## Xenopus laevis rack1.L (Gnb2l1-prov protein) [Q8AVP6]

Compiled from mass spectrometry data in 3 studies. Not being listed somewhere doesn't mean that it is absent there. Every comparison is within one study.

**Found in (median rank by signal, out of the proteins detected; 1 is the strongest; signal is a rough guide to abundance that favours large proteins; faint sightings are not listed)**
• animal cap blastomeres — #94 of 740 (1 study)

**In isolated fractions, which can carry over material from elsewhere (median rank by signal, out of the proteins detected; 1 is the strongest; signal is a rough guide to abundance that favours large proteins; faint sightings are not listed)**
• D11 blastomere, aspirated subcellular portion — #67 of 1200 (1 study)
• egg extract, sucrose gradient fraction — #230 of 2000 (1 study)